Proteins co-purifying with CLF-GFP from Arabidopsis thaliana inflorescences

CURLY LEAF (CLF) is one of the Arabidopsis homologs of Enhancer of zeste, the catalytic subunit of Polycomb Repressive Complex 2 (PRC2), which deposits the repressive histone mark H3K27me3. CLF fused to GFP and driven by its own promoter was expressed in a clf mutant. The fusion was immunoprecipitated with anti-GFP beads from whole inflorescences and compared with the same pull-down from wild-type plants that carry no GFP.

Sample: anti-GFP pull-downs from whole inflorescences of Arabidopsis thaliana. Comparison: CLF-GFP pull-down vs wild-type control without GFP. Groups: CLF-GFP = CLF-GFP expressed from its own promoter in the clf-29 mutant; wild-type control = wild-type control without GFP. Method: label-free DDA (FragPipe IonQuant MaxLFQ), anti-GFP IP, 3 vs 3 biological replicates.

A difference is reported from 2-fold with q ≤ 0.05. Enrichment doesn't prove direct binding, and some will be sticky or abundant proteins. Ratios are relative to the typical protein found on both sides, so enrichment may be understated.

Of 56 proteins tested, 8 were enriched.

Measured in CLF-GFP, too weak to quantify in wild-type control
{"Gene name": "CLF", "Protein name": "Histone-lysine N-methyltransferase CLF", "Replicates detected": "3/3"}
{"Gene name": "FIE", "Protein name": "Polycomb group protein FERTILIZATION-INDEPENDENT ENDOSPERM", "Replicates detected": "3/3"}
{"Gene name": "MSI1", "Protein name": "Histone-binding protein MSI1", "Replicates detected": "3/3"}
{"Gene name": "EMF2", "Protein name": "Polycomb group protein EMBRYONIC FLOWER 2", "Replicates detected": "3/3"}
{"Gene name": "LHP1", "Protein name": "Chromo domain-containing protein LHP1", "Replicates detected": "3/3"}
{"Gene name": "EMF1", "Protein name": "Protein EMBRYONIC FLOWER 1", "Replicates detected": "3/3"}
{"Gene name": "F25L23_290", "Protein name": "At3g59430", "Replicates detected": "3/3"}
{"Gene name": "VIL2", "Protein name": "VIN3-like protein 2", "Replicates detected": "3/3"}

Besides the bait, enriched proteins include the other core PRC2 subunits FIE, MSI1 and EMF2, together with PRC2-associated factors LHP1, EMF1 and the PHD-finger protein VIL2. The controls lack GFP entirely, so proteins that bind GFP or beads nonspecifically are not fully excluded.